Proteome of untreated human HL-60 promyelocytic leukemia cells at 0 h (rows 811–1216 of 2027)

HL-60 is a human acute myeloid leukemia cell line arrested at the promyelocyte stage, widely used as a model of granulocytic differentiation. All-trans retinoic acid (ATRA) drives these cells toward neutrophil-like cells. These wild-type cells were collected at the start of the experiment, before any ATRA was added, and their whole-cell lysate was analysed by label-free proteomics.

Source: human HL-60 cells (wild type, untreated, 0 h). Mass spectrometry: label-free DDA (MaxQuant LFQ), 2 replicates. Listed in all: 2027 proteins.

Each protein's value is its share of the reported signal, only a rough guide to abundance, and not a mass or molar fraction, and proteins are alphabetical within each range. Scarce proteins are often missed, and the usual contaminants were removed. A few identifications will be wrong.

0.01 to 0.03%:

| gene | accession | name |
| --- | --- | --- |
| ABHD10 | Q9NUJ1 | Palmitoyl-protein thioesterase ABHD10, mitochondrial |
| ACAD9 | Q9H845 | Complex I assembly factor ACAD9, mitochondrial |
| ACADVL | P49748 | Very long-chain specific acyl-CoA dehydrogenase, mitochondrial |
| ACSL3 | O95573 | Fatty acid CoA ligase Acsl3 |
| ACSL4 | O60488 | Long-chain-fatty-acid--CoA ligase 4 |
| AFG3L2 | Q9Y4W6 | Mitochondrial inner membrane m-AAA protease component AFG3L2 |
| AHSA1 | O95433 | Activator of 90 kDa heat shock protein ATPase homolog 1 |
| ALDH1B1 | P30837 | Aldehyde dehydrogenase X, mitochondrial |
| ALDH9A1 | P49189 | 4-trimethylaminobutyraldehyde dehydrogenase |
| AP1B1 | Q10567 | AP-1 complex subunit beta-1 |
| AP2A1 | O95782 | AP-2 complex subunit alpha-1 |
| AP2M1 | Q96CW1 | AP-2 complex subunit mu |
| ARCN1 | P48444 | Coatomer subunit delta |
| ARF4 | P18085 | ADP-ribosylation factor 4 |
| ARHGAP1 | Q07960 | Rho GTPase-activating protein 1 |
| ARHGAP4 | P98171 | Rho GTPase-activating protein 4 |
| ARHGEF2 | Q92974 | Rho guanine nucleotide exchange factor 2 |
| ATAD3A | Q9NVI7 | ATPase family AAA domain-containing protein 3A |
| ATP2A2 | P16615 | Sarcoplasmic/endoplasmic reticulum calcium ATPase 2 |
| ATP2A3 | Q93084 | Sarcoplasmic/endoplasmic reticulum calcium ATPase 3 |
| ATP5ME | P56385 | ATP synthase F(0) complex subunit e, mitochondrial |
| ATP6V1A | P38606 | V-type proton ATPase catalytic subunit A |
| ATXN10 | Q9UBB4 | Ataxin-10 |
| BANF1 | O75531 | Barrier-to-autointegration factor |
| BCCIP | Q9P287 | BRCA2 and CDKN1A-interacting protein |
| BCLAF1 | Q9NYF8 | Bcl-2-associated transcription factor 1 |
| BTF3 | P20290 | Transcription factor BTF3 |
| BTF3L4 | Q96K17 | Transcription factor BTF3 homolog 4 |
| CA2 | P00918 | Carbonic anhydrase 2 |
| CA8 | P35219 | Carbonic anhydrase-related protein |
| CAPZA2 | P47755 | F-actin-capping protein subunit alpha-2 |
| CARS1 | P49589 | Cysteine--tRNA ligase, cytoplasmic |
| CBR1 | P16152 | Carbonyl reductase [NADPH] 1 |
| CD47 | Q08722 | Leukocyte surface antigen CD47 |
| CDC5L | Q99459 | Cell division cycle 5-like protein |
| CDK6 | Q00534 | Cyclin-dependent kinase 6 |
| CHCHD3 | Q9NX63 | MICOS complex subunit MIC19 |
| CHORDC1 | Q9UHD1 | Cysteine and histidine-rich domain-containing protein 1 |
| CKAP5 | Q14008 | Cytoskeleton-associated protein 5 |
| CLINT1 | Q14677 | Clathrin interactor 1 |
| CLPP | Q16740 | ATP-dependent Clp protease proteolytic subunit, mitochondrial |
| COPE | O14579 | Coatomer subunit epsilon |
| COPS4 | Q9BT78 | COP9 signalosome complex subunit 4 |
| COPZ1 | P61923 | Coatomer subunit zeta-1 |
| COX4I1 | P13073 | Cytochrome c oxidase subunit 4 isoform 1, mitochondrial |
| COX5A | P20674 | Cytochrome c oxidase subunit 5A, mitochondrial |
| CPOX | P36551 | Oxygen-dependent coproporphyrinogen-III oxidase, mitochondrial |
| CPT2 | P23786 | Carnitine O-palmitoyltransferase 2, mitochondrial |
| CRKL | P46109 | Crk-like protein |
| CSDE1 | O75534 | Cold shock domain-containing protein E1 |
| CSK | P41240 | Tyrosine-protein kinase CSK |
| CSNK2A2 | P19784 | Casein kinase II subunit alpha' |
| CSNK2B | P67870 | Casein kinase II subunit beta |
| CSTB | P04080 | Cystatin-B |
| CSTF3 | Q12996 | Cleavage stimulation factor subunit 3 |
| CTBP1 | Q13363 | C-terminal-binding protein 1 |
| CYP51A1 | Q16850 | Lanosterol 14-alpha demethylase |
| DBNL | Q9UJU6 | Drebrin-like protein |
| DCTN1 | Q14203 | Dynactin subunit 1 |
| DCXR | Q7Z4W1 | L-xylulose reductase |
| DDX23 | Q9BUQ8 | Probable ATP-dependent RNA helicase DDX23 |
| DDX42 | Q86XP3 | ATP-dependent RNA helicase DDX42 |
| DHCR7 | Q9UBM7 | 7-dehydrocholesterol reductase |
| DIABLO | Q9NR28 | Diablo IAP-binding mitochondrial protein |
| DIS3 | Q9Y2L1 | Exosome complex exonuclease RRP44 |
| DLAT | P10515 | Dihydrolipoyllysine-residue acetyltransferase component of pyruvate dehydrogenase complex, mitochondrial |
| DNAJB1 | P25685 | DnaJ homolog subfamily B member 1 |
| DNAJB11 | Q9UBS4 | DnaJ homolog subfamily B member 11 |
| DNAJC8 | O75937 | DnaJ homolog subfamily C member 8 |
| DNAJC9 | Q8WXX5 | DnaJ homolog subfamily C member 9 |
| DNM1L | O00429 | Dynamin-1-like protein |
| DNMT1 | P26358 | DNA (cytosine-5)-methyltransferase 1 |
| DPP7 | Q9UHL4 | Dipeptidyl peptidase 2 |
| DPY30 | Q9C005 | Protein dpy-30 homolog |
| DSTN | P60981 | Destrin |
| EBNA1BP2 | Q99848 | Probable rRNA-processing protein EBP2 |
| ECHDC1 | Q9NTX5 | Ethylmalonyl-CoA decarboxylase |
| EDF1 | O60869 | Endothelial differentiation-related factor 1 |
| EHD1 | Q9H4M9 | EH domain-containing protein 1 |
| EIF1AX/EIF1AY | P47813 | Eukaryotic translation initiation factor 1A, X-chromosomal |
| EIF2B1 | Q14232 | Translation initiation factor eIF2B subunit alpha |
| EIF3H | O15372 | Eukaryotic translation initiation factor 3 subunit H |
| EIF3J | O75822 | Eukaryotic translation initiation factor 3 subunit J |
| EIF4A2 | Q14240 | Eukaryotic initiation factor 4A-II |
| EIF5 | P55010 | Eukaryotic translation initiation factor 5 |
| ELOC | Q15369 | Elongin-C |
| EMD | P50402 | Emerin |
| ERLIN1 | O75477 | Erlin-1 |
| ETF1 | P62495 | Eukaryotic peptide chain release factor subunit 1 |
| EXOSC9 | Q06265 | Exosome complex component RRP45 |
| FAH | P16930 | Fumarylacetoacetase |
| FAM98B | Q52LJ0 | Protein FAM98B |
| FKBP2 | P26885 | Peptidyl-prolyl cis-trans isomerase FKBP2 |
| FLNB | O75369 | Filamin-B |
| FTSJ3 | Q8IY81 | pre-rRNA 2'-O-ribose RNA methyltransferase FTSJ3 |
| FXR1 | P51114 | RNA-binding protein FXR1 |
| G3BP2 | Q9UN86 | Ras GTPase-activating protein-binding protein 2 |
| GET3 | O43681 | ATPase GET3 |
| GGCT | O75223 | Gamma-glutamylcyclotransferase |
| GNB2 | P62879 | Guanine nucleotide-binding protein G(I)/G(S)/G(T) subunit beta-2 |
| GNPDA1 | P46926 | Glucosamine-6-phosphate deaminase 1 |
| GOT1 | P17174 | Aspartate aminotransferase, cytoplasmic |
| GRB2 | P62993 | Growth factor receptor-bound protein 2 |
| GRHPR | Q9UBQ7 | Glyoxylate reductase/hydroxypyruvate reductase |
| GSN | P06396 | Gelsolin |
| GSPT1/GSPT2 | P15170 | Eukaryotic peptide chain release factor GTP-binding subunit ERF3A |
| GSR | P00390 | Glutathione reductase, mitochondrial |
| GSS | P48637 | Glutathione synthetase |
| H1-10 | Q92522 | Histone H1.10 |
| H1-4 | P10412 | Histone H1.4 |
| HACD3 | Q9P035 | Very-long-chain (3R)-3-hydroxyacyl-CoA dehydratase 3 |
| HDAC1 | Q13547 | Histone deacetylase 1 |
| HMGB3 | O15347 | High mobility group protein B3 |
| HNRNPAB | Q99729 | Heterogeneous nuclear ribonucleoprotein A/B |
| HP1BP3 | Q5SSJ5 | Heterochromatin protein 1-binding protein 3 |
| HSD17B4 | P51659 | Peroxisomal multifunctional enzyme type 2 |
| HSPA4L | O95757 | Heat shock 70 kDa protein 4L |
| IARS2 | Q9NSE4 | Isoleucine--tRNA ligase, mitochondrial |
| IL2RG | P31785 | Cytokine receptor common subunit gamma |
| INPP5D | Q92835 | Phosphatidylinositol 3,4,5-trisphosphate 5-phosphatase 1 |
| JPT2 | Q9H910 | Jupiter microtubule associated homolog 2 |
| KCNAB2 | Q13303 | Voltage-gated potassium channel subunit beta-2 |
| KCTD12 | Q96CX2 | BTB/POZ domain-containing protein KCTD12 |
| KPNA4 | O00629 | Importin subunit alpha-3 |
| LAMP1 | P11279 | Lysosome-associated membrane glycoprotein 1 |
| LANCL1 | O43813 | Glutathione S-transferase LANCL1 |
| LAPTM5 | Q13571 | Lysosomal-associated transmembrane protein 5 |
| LAT2 | Q9GZY6 | Linker for activation of T-cells family member 2 |
| LIG1 | P18858 | DNA ligase 1 |
| LMAN2 | Q12907 | Vesicular integral-membrane protein VIP36 |
| LPXN | O60711 | Leupaxin |
| LSS | P48449 | Lanosterol synthase |
| LUC7L3 | O95232 | Luc7-like protein 3 |
| LYAR | Q9NX58 | Cell growth-regulating nucleolar protein |
| M6PR | P20645 | Cation-dependent mannose-6-phosphate receptor |
| MBNL1 | Q9NR56 | Muscleblind-like protein 1 |
| MBOAT7 | Q96N66 | Membrane-bound acylglycerophosphatidylinositol O-acyltransferase MBOAT7 |
| MDN1 | Q9NU22 | Midasin |
| MESD | Q14696 | LRP chaperone MESD |
| METAP2 | P50579 | Methionine aminopeptidase 2 |
| MOGS | Q13724 | Mannosyl-oligosaccharide glucosidase |
| MT-CO2 | P00403 | Cytochrome c oxidase subunit 2 |
| MYADM | Q96S97 | Myeloid-associated differentiation marker |
| MYDGF | Q969H8 | Myeloid-derived growth factor |
| NAA10 | P41227 | N-alpha-acetyltransferase 10 |
| NANS | Q9NR45 | N-acetylneuraminate-9-phosphate synthase |
| NAP1L4 | Q99733 | Nucleosome assembly protein 1-like 4 |
| NDUFA10 | O95299 | NADH dehydrogenase [ubiquinone] 1 alpha subcomplex subunit 10, mitochondrial |
| NDUFS3 | O75489 | NADH dehydrogenase [ubiquinone] iron-sulfur protein 3, mitochondrial |
| NEDD8 | Q15843 | Ubiquitin-like protein NEDD8 |
| NIFK | Q9BYG3 | MKI67 FHA domain-interacting nucleolar phosphoprotein |
| NIPSNAP3A | Q9UFN0 | Protein NipSnap homolog 3A |
| NMT1 | P30419 | Glycylpeptide N-tetradecanoyltransferase 1 |
| NPEPPS | P55786 | Puromycin-sensitive aminopeptidase |
| NRDC | O43847 | Nardilysin |
| NSF | P46459 | Vesicle-fusing ATPase |
| NUCKS1 | Q9H1E3 | Nuclear ubiquitous casein and cyclin-dependent kinase substrate 1 |
| NUDT5 | Q9UKK9 | ADP-sugar pyrophosphatase |
| NUP50 | Q9UKX7 | Nuclear pore complex protein Nup50 |
| NUTF2 | P61970 | Nuclear transport factor 2 |
| OSGEP | Q9NPF4 | tRNA N6-adenosine threonylcarbamoyltransferase |
| OXCT1 | P55809 | Succinyl-CoA:3-ketoacid coenzyme A transferase 1, mitochondrial |
| PAFAH1B1 | P43034 | Platelet-activating factor acetylhydrolase IB subunit beta |
| PAFAH1B3 | Q15102 | Platelet-activating factor acetylhydrolase IB subunit alpha1 |
| PCK2 | Q16822 | Phosphoenolpyruvate carboxykinase [GTP], mitochondrial |
| PDAP1 | Q13442 | 28 kDa heat- and acid-stable phosphoprotein |
| PDCD11 | Q14690 | Protein RRP5 homolog |
| PDS5A | Q29RF7 | Sister chromatid cohesion protein PDS5 homolog A |
| PFDN6 | O15212 | Prefoldin subunit 6 |
| PGM1 | P36871 | Phosphoglucomutase-1 |
| PGRMC1 | O00264 | Membrane-associated progesterone receptor component 1 |
| PGRMC2 | O15173 | Membrane-associated progesterone receptor component 2 |
| PM20D2 | Q8IYS1 | Xaa-Arg dipeptidase |
| PMPCB | O75439 | Mitochondrial-processing peptidase subunit beta |
| PNN | Q9H307 | Pinin |
| PNPO | Q9NVS9 | Pyridoxine-5'-phosphate oxidase |
| PNPT1 | Q8TCS8 | Polyribonucleotide nucleotidyltransferase 1, mitochondrial |
| POLD1 | P28340 | DNA polymerase delta catalytic subunit |
| POLR1G | O15446 | DNA-directed RNA polymerase I subunit RPA34 |
| POLR2B | P30876 | DNA-directed RNA polymerase II subunit RPB2 |
| PPA2 | Q9H2U2 | Inorganic pyrophosphatase 2, mitochondrial |
| PPAT | Q06203 | Amidophosphoribosyltransferase |
| PPIH | O43447 | Peptidyl-prolyl cis-trans isomerase H |
| PPP1R7 | Q15435 | Protein phosphatase 1 regulatory subunit 7 |
| PPP3CA | Q08209 | Protein phosphatase 3 catalytic subunit alpha |
| PPP5C | P53041 | Serine/threonine-protein phosphatase 5 |
| PRKAR1A | P10644 | cAMP-dependent protein kinase type I-alpha regulatory subunit |
| PRPF6 | O94906 | Pre-mRNA-processing factor 6 |
| PRPS1 | P60891 | Ribose-phosphate pyrophosphokinase 1 |
| PSIP1 | O75475 | PC4 and SFRS1-interacting protein |
| PSMA2 | P25787 | Proteasome subunit alpha type-2 |
| PSMB3 | P49720 | Proteasome subunit beta type-3 |
| PSMB4 | P28070 | Proteasome subunit beta type-4 |
| PSMB5 | P28074 | Proteasome subunit beta type-5 |
| PSMB7 | Q99436 | Proteasome subunit beta type-7 |
| PSMC6 | P62333 | 26S proteasome regulatory subunit 10B |
| PSMD4 | P55036 | 26S proteasome non-ATPase regulatory subunit 4 |
| PSMD6 | Q15008 | 26S proteasome non-ATPase regulatory subunit 6 |
| PSME4 | Q14997 | Proteasome activator complex subunit 4 |
| PSPC1 | Q8WXF1 | Paraspeckle component 1 |
| PTBP3 | O95758 | Polypyrimidine tract-binding protein 3 |
| PTPN7 | P35236 | Tyrosine-protein phosphatase non-receptor type 7 |
| PTPRC | P08575 | Receptor-type tyrosine-protein phosphatase C |
| PUS1 | Q9Y606 | Pseudouridylate synthase 1 homolog |
| PYCARD | Q9ULZ3 | Apoptosis-associated speck-like protein containing a CARD |
| QTRT1 | Q9BXR0 | Queuine tRNA-ribosyltransferase catalytic subunit 1 |
| RAB10 | P61026 | Ras-related protein Rab-10 |
| RAC1/RAC3 | P63000 | Ras-related C3 botulinum toxin substrate 1 |
| RAD23A | P54725 | UV excision repair protein RAD23 homolog A |
| RAE1 | P78406 | mRNA export factor RAE1 |
| RAVER1 | Q8IY67 | Ribonucleoprotein PTB-binding 1 |
| RBM25 | P49756 | RNA-binding protein 25 |
| RMDN3 | Q96TC7 | Regulator of microtubule dynamics protein 3 |
| RNASEH2A | O75792 | Ribonuclease H2 subunit A |
| RNPS1 | Q15287 | RNA-binding protein with serine-rich domain 1 |
| RPA2 | P15927 | Replication protein A 32 kDa subunit |
| RPA3 | P35244 | Replication protein A 14 kDa subunit |
| RPF2 | Q9H7B2 | Ribosome production factor 2 homolog |
| RPL34 | P49207 | Large ribosomal subunit protein eL34 |
| RRP1 | P56182 | Ribosomal RNA processing protein 1 homolog A |
| RRP12 | Q5JTH9 | RRP12-like protein |
| RTRAF | Q9Y224 | RNA transcription, translation and transport factor protein |
| SART1 | O43290 | U4/U6.U5 tri-snRNP-associated protein 1 |
| SART3 | Q15020 | Spliceosome associated factor 3, U4/U6 recycling protein |
| SCAMP3 | O14828 | Secretory carrier-associated membrane protein 3 |
| SCP2 | P22307 | Sterol carrier protein 2 |
| SEC11A | P67812 | Signal peptidase complex catalytic subunit SEC11A |
| SEC13 | P55735 | Protein SEC13 homolog |
| SEC24C | P53992 | Protein transport protein Sec24C |
| SEC31A | O94979 | Protein transport protein Sec31A |
| SEC63 | Q9UGP8 | Translocation protein SEC63 homolog |
| SF3B4 | Q15427 | Splicing factor 3B subunit 4 |
| SGTA | O43765 | Small glutamine-rich tetratricopeptide repeat-containing protein alpha |
| SH3BGRL | O75368 | Adapter SH3BGRL |
| SH3KBP1 | Q96B97 | SH3 domain-containing kinase-binding protein 1 |
| SLC25A1 | P53007 | Tricarboxylate transport protein, mitochondrial |
| SLC25A10 | Q9UBX3 | Mitochondrial dicarboxylate carrier |
| SLC27A2 | O14975 | Long-chain fatty acid transport protein 2 |
| SLIRP | Q9GZT3 | SRA stem-loop-interacting RNA-binding protein, mitochondrial |
| SMAP | O00193 | Small acidic protein |
| SMARCA5 | O60264 | SWI/SNF-related matrix-associated actin-dependent regulator of chromatin subfamily A member 5 |
| SMC1A | Q14683 | Structural maintenance of chromosomes protein 1A |
| SMU1 | Q2TAY7 | WD40 repeat-containing protein SMU1 |
| SNRPA | P09012 | U1 small nuclear ribonucleoprotein A |
| SNRPF | P62306 | Small nuclear ribonucleoprotein F |
| SQSTM1 | Q13501 | Sequestosome-1 |
| SRP72 | O76094 | Signal recognition particle subunit SRP72 |
| SRPRA | P08240 | Signal recognition particle receptor subunit alpha |
| SRSF10/SRSF12 | O75494 | Serine/arginine-rich splicing factor 10 |
| SRSF5 | Q13243 | Serine/arginine-rich splicing factor 5 |
| SRSF6 | Q13247 | Serine/arginine-rich splicing factor 6 |
| SRSF7 | Q16629 | Serine/arginine-rich splicing factor 7 |
| SRSF9 | Q13242 | Serine/arginine-rich splicing factor 9 |
| SSR4 | P51571 | Translocon-associated protein subunit delta |
| STK26/STK25 | Q9P289 | Serine/threonine-protein kinase 26 |
| SUCLG1 | P53597 | Succinate--CoA ligase [ADP/GDP-forming] subunit alpha, mitochondrial |
| SUCLG2 | Q96I99 | Succinate--CoA ligase [GDP-forming] subunit beta, mitochondrial |
| SYPL1 | Q16563 | Synaptophysin-like protein 1 |
| TAF15 | Q92804 | TATA-binding protein-associated factor 2N |
| TARDBP | Q13148 | TAR DNA-binding protein 43 |
| TCEA1 | P23193 | Transcription elongation factor A protein 1 |
| TCERG1 | O14776 | Transcription elongation regulator 1 |
| TCOF1 | Q13428 | Treacle protein |
| THOC3 | Q96J01 | THO complex subunit 3 |
| THOP1 | P52888 | Thimet oligopeptidase |
| TIMM13 | Q9Y5L4 | Mitochondrial import inner membrane translocase subunit Tim13 |
| TIMM44 | O43615 | Mitochondrial import inner membrane translocase subunit TIM44 |
| TMED7 | Q9Y3B3 | Transmembrane emp24 domain-containing protein 7 |
| TMEM165 | Q9HC07 | Putative divalent cation/proton antiporter TMEM165 |
| TMEM43 | Q9BTV4 | Transmembrane protein 43 |
| TMX1 | Q9H3N1 | Thioredoxin-related transmembrane protein 1 |
| TOMM70 | O94826 | Mitochondrial import receptor subunit TOM70 |
| TOP2A | P11388 | DNA topoisomerase 2-alpha |
| TOR1AIP1 | Q5JTV8 | Torsin-1A-interacting protein 1 |
| TPD52 | P55327 | Tumor protein D52 |
| TPP2 | P29144 | Tripeptidyl-peptidase 2 |
| TRIM25 | Q14258 | E3 ubiquitin/ISG15 ligase TRIM25 |
| TRIP6 | Q15654 | Thyroid receptor-interacting protein 6 |
| TRMT112 | Q9UI30 | Multifunctional methyltransferase subunit TRM112-like protein |
| TSFM | P43897 | Elongation factor Ts, mitochondrial |
| TTN | Q8WZ42 | Titin |
| TXNDC17 | Q9BRA2 | Thioredoxin domain-containing protein 17 |
| UAP1 | Q16222 | UDP-N-acetylhexosamine pyrophosphorylase |
| UBA3 | Q8TBC4 | NEDD8-activating enzyme E1 catalytic subunit |
| UBA6 | A0AVT1 | Ubiquitin-like modifier-activating enzyme 6 |
| UBAP2L | Q14157 | Ubiquitin-associated protein 2-like |
| UBE2M | P61081 | NEDD8-conjugating enzyme Ubc12 |
| UBE2V1 | Q13404 | Ubiquitin-conjugating enzyme E2 variant 1 |
| UBQLN1 | Q9UMX0 | Ubiquilin-1 |
| UCHL5 | Q9Y5K5 | Ubiquitin carboxyl-terminal hydrolase isozyme L5 |
| UNC13D | Q70J99 | Protein unc-13 homolog D |
| USO1 | O60763 | General vesicular transport factor p115 |
| USP5 | P45974 | Ubiquitin carboxyl-terminal hydrolase 5 |
| VBP1 | P61758 | Prefoldin subunit 3 |
| VPS26A | O75436 | Vacuolar protein sorting-associated protein 26A |
| VPS29 | Q9UBQ0 | Vacuolar protein sorting-associated protein 29 |
| VTA1 | Q9NP79 | Vacuolar protein sorting-associated protein VTA1 homolog |
| WAS | P42768 | Actin nucleation-promoting factor WAS |
| WDR12 | Q9GZL7 | Ribosome biogenesis protein WDR12 |
| WDR5 | P61964 | WD repeat-containing protein 5 |
| WDR77 | Q9BQA1 | Methylosome protein WDR77 |
| XPO5 | Q9HAV4 | Exportin-5 |
| ZNF207 | O43670 | BUB3-interacting and GLEBS motif-containing protein ZNF207 |
| ZNRD2 | O60232 | Protein ZNRD2 |

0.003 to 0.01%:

| gene | accession | description |
| --- | --- | --- |
| ABCF2 | Q9UG63 | ATP-binding cassette sub-family F member 2 |
| ADI1 | Q9BV57 | Acireductone dioxygenase |
| AKR7A2 | O43488 | Aflatoxin B1 aldehyde reductase member 2 |
| ALOX5AP | P20292 | Arachidonate 5-lipoxygenase-activating protein |
| AP1M1 | Q9BXS5 | AP-1 complex subunit mu-1 |
| APP | P05067 | Amyloid-beta precursor protein |
| ATL3 | Q6DD88 | Atlastin-3 |
| ATP5PF | P18859 | ATP synthase peripheral stalk subunit F6, mitochondrial |
| BAG6 | P46379 | Large proline-rich protein BAG6 |
| BLVRA | P53004 | Biliverdin reductase A |
| BLVRB | P30043 | Flavin reductase (NADPH) |
| BRIX1 | Q8TDN6 | Ribosome biogenesis protein BRX1 homolog |
| CIAPIN1 | Q6FI81 | Anamorsin |
| CISD2 | Q8N5K1 | CDGSH iron-sulfur domain-containing protein 2 |
| CNBP | P62633 | CCHC-type zinc finger nucleic acid binding protein |
| CNP | P09543 | 2',3'-cyclic-nucleotide 3'-phosphodiesterase |
| COPS7B | Q9H9Q2 | COP9 signalosome complex subunit 7b |
| COX6B1 | P14854 | Cytochrome c oxidase subunit 6B1 |
| CTBP2 | P56545 | C-terminal-binding protein 2 |
| CZIB | Q9NWV4 | CXXC motif containing zinc binding protein |
| DAP3 | P51398 | Small ribosomal subunit protein mS29 |
| DARS2 | Q6PI48 | Aspartate--tRNA ligase, mitochondrial |
| DDX47 | Q9H0S4 | Probable ATP-dependent RNA helicase DDX47 |
| DHCR24 | Q15392 | Delta(24)-sterol reductase |
| DOK3 | Q7L591 | Docking protein 3 |
| DYNC1I2 | Q13409 | Cytoplasmic dynein 1 intermediate chain 2 |
| DYNLL1 | P63167 | Dynein light chain 1, cytoplasmic |
| ELOB | Q15370 | Elongin-B |
| ELOVL1 | Q9BW60 | Very long chain fatty acid elongase 1 |
| EMC1 | Q8N766 | ER membrane protein complex subunit 1 |
| EXOSC2 | Q13868 | Exosome complex component RRP4 |
| GAPVD1 | Q14C86 | GTPase-activating protein and VPS9 domain-containing protein 1 |
| GPX1 | P07203 | Glutathione peroxidase 1 |
| GTF2F1 | P35269 | General transcription factor IIF subunit 1 |
| HM13 | Q8TCT9 | Signal peptide peptidase |
| HMGN5 | P82970 | High mobility group nucleosome-binding domain-containing protein 5 |
| IQGAP2 | Q13576 | Ras GTPase-activating-like protein IQGAP2 |
| MACROD1 | Q9BQ69 | ADP-ribose glycohydrolase MACROD1 |
| MAPRE2 | Q15555 | Microtubule-associated protein RP/EB family member 2 |
| MIX23 | Q4VC31 | Protein MIX23 |
| MRPL37 | Q9BZE1 | Large ribosomal subunit protein mL37 |
| MRPS23 | Q9Y3D9 | Small ribosomal subunit protein mS23 |
| MSH2 | P43246 | DNA mismatch repair protein Msh2 |
| MTHFD2 | P13995 | Bifunctional methylenetetrahydrofolate dehydrogenase/cyclohydrolase, mitochondrial |
| MYBBP1A | Q9BQG0 | Myb-binding protein 1A |
| MYH10 | P35580 | Myosin-10 |
| MZB1 | Q8WU39 | Marginal zone B- and B1-cell-specific protein |
| NAA50 | Q9GZZ1 | N-alpha-acetyltransferase 50 |
| NAE1 | Q13564 | NEDD8-activating enzyme E1 regulatory subunit |
| NCLN | Q969V3 | BOS complex subunit NCLN |
| NDUFV1 | P49821 | NADH dehydrogenase [ubiquinone] flavoprotein 1, mitochondrial |
| NDUFV2 | P19404 | NADH dehydrogenase [ubiquinone] flavoprotein 2, mitochondrial |
| NGDN | Q8NEJ9 | Neuroguidin |
| NTPCR | Q9BSD7 | Cancer-related nucleoside-triphosphatase |
| NUDT1 | P36639 | Oxidized purine nucleoside triphosphate hydrolase |
| NUP98 | P52948 | Nuclear pore complex protein Nup98-Nup96 |
| P4HA1 | P13674 | Prolyl 4-hydroxylase subunit alpha-1 |
| PAFAH1B2 | P68402 | Platelet-activating factor acetylhydrolase IB subunit alpha2 |
| PDIA5 | Q14554 | Protein disulfide-isomerase A5 |
| PDLIM1 | O00151 | PDZ and LIM domain protein 1 |
| PFDN4 | Q9NQP4 | Prefoldin subunit 4 |
| PGP | A6NDG6 | Glycerol-3-phosphate phosphatase |
| PIN1 | Q13526 | Peptidyl-prolyl cis-trans isomerase NIMA-interacting 1 |
| POLR1A | O95602 | DNA-directed RNA polymerase I subunit RPA1 |
| PPP1R8 | Q12972 | Nuclear inhibitor of protein phosphatase 1 |
| PRCP | P42785 | Lysosomal Pro-X carboxypeptidase |
| PRPF38A | Q8NAV1 | Pre-mRNA-splicing factor 38A |
| PRRC2C | Q9Y520 | Protein PRRC2C |
| QDPR | P09417 | Dihydropteridine reductase |
| QSOX1 | O00391 | Sulfhydryl oxidase 1 |
| RAB18 | Q9NP72 | Ras-related protein Rab-18 |
| RBMX | P38159 | RNA-binding motif protein, X chromosome |
| RECQL | P46063 | ATP-dependent DNA helicase Q1 |
| RER1 | O15258 | Protein RER1 |
| RPL31 | P62899 | Large ribosomal subunit protein eL31 |
| RPS15 | P62841 | Small ribosomal subunit protein uS19 |
| RPS27 | P42677 | Small ribosomal subunit protein eS27 |
| RRM2 | P31350 | Ribonucleoside-diphosphate reductase subunit M2 |
| SDHB | P21912 | Succinate dehydrogenase [ubiquinone] iron-sulfur subunit, mitochondrial |
| SEPTIN11 | Q9NVA2 | Septin-11 |
| SMARCE1 | Q969G3 | SWI/SNF-related matrix-associated actin-dependent regulator of chromatin subfamily E member 1 |
| SMNDC1 | O75940 | Survival of motor neuron-related-splicing factor 30 |
| SPCS2 | Q15005 | Signal peptidase complex subunit 2 |
| SRSF11 | Q05519 | Serine/arginine-rich splicing factor 11 |
| SURF4 | O15260 | Surfeit locus protein 4 |
| TBC1D15 | Q8TC07 | TBC1 domain family member 15 |
| TFG | Q92734 | Protein TFG |
| TMED9 | Q9BVK6 | Transmembrane emp24 domain-containing protein 9 |
| TMEM205 | Q6UW68 | Transmembrane protein 205 |
| TMEM33 | P57088 | Transmembrane protein 33 |
| TRIP13 | Q15645 | Pachytene checkpoint protein 2 homolog |
| TRMT10C | Q7L0Y3 | tRNA methyltransferase 10 homolog C |
| TSNAX | Q99598 | Translin-associated protein X |
| TXLNA | P40222 | Alpha-taxilin |
| U2SURP | O15042 | U2 snRNP-associated SURP motif-containing protein |
| UBE2V2 | Q15819 | Ubiquitin-conjugating enzyme E2 variant 2 |
| UMPS | P11172 | Uridine 5'-monophosphate synthase |
| USP10 | Q14694 | Ubiquitin carboxyl-terminal hydrolase 10 |
| WDR43 | Q15061 | WD repeat-containing protein 43 |
| WIPF1 | O43516 | WAS/WASL-interacting protein family member 1 |
| ZMPSTE24 | O75844 | CAAX prenyl protease 1 homolog |
| ZRANB2 | O95218 | Zinc finger Ran-binding domain-containing protein 2 |